== LP05416, CG7916 protein in Drosophila melanogaster ==

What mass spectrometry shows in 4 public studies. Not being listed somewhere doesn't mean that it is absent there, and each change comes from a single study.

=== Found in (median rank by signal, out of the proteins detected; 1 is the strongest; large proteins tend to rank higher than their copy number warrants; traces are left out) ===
  larva: rank 1400 of 5100 (2 studies, 310 to 2600)
  prepupa: rank 2200 of 6900 (1 study)
  midgut: rank 1300 of 2400 (1 study)

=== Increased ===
  whole third instar Drosophila melanogaster larvae; heterozygous tim14 mutation vs mtDNA mutator alone: 3.7-fold (n=4)

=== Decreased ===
  dissected guts of adult male Drosophila melanogaster; P. entomophila infection (6 h) vs uninfected: quantified only in male uninfected (n=5)
  dissected guts of adult male Drosophila melanogaster; P. entomophila infection (16 h) vs uninfected: quantified only in male uninfected (n=5)
  dissected guts of adult female Drosophila melanogaster; P. entomophila infection (16 h) vs uninfected: quantified only in female uninfected (n=5)
  midguts of w1118 Drosophila melanogaster animals; 0 h RPF vs -4 h RPF: quantified only in -4 h RPF (n=4)